Macaca mulatta SH3-containing GRB2-like protein 3-interacting protein 1 (SGIP1)

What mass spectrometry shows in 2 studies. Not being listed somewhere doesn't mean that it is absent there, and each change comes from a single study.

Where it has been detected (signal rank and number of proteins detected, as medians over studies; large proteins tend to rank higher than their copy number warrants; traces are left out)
supramarginal gyrus  #450 of 6200 (1 study)
frontal pole  #500 of 6000 (1 study)
superior temporal gyrus  #610 of 6000 (1 study)
hippocampus  #730 of 5800 (1 study)
hypothalamus  #960 of 6100 (1 study)
primary visual cortex  #630 of 1200 (1 study)
pituitary gland  #4600 of 7200 (1 study)